# Homo sapiens CLEC12A C-type lectin domain family 12 member A

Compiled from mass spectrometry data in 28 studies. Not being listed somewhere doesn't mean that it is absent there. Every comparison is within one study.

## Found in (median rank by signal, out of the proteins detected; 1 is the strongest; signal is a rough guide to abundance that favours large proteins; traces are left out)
skull — #410 of 5100 (1 study)
skull bone marrow — #470 of 4300 (1 study)
pelvis — #580 of 5400 (1 study)
pelvis bone marrow — #750 of 5500 (1 study)
vertebra — #790 of 5700 (1 study)
blood neutrophils — #860 of 3800 (9 studies, middle half 620 to 970)
neutrophils — #850 of 3000 (4 studies, 520 to 1600)
vertebra bone marrow — #1200 of 5400 (1 study)
low-density neutrophils — #1100 of 3100 (1 study)
monocytes — #1400 of 3900 (1 study)
sputum — #1200 of 2600 (1 study)
bronchoalveolar lavage fluid — #2700 of 4600 (1 study)
AML blasts — #3400 of 5800 (2 studies, 3000 to 3800)
colon — #3200 of 4800 (1 study)
peripheral blood AML blasts — #3400 of 5500 (1 study)
leukemic stem/progenitor cells — #4100 of 7800 (1 study)
U937 cells — #3700 of 5800 (2 studies, 2900 to 4600)
peripheral blood leukemia cells — #3800 of 5600 (2 studies, 3700 to 3900)
thoracic aorta — #4200 of 6800 (1 study)
mobilized peripheral blood CD34+ cells — #5600 of 8300 (1 study)

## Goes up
large extracellular vesicles isolated from blood plasma of healthy adults | 7 days storage vs immediate processing, citrate tube | quantified only in Citrate 7 d (n=3)
human U937 promonocytic cells | prostratin vs untreated | 1.4× (n=3)

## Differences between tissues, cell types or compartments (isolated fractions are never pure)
Homo sapiens | skull vs vertebra | 1.8× higher (n=15)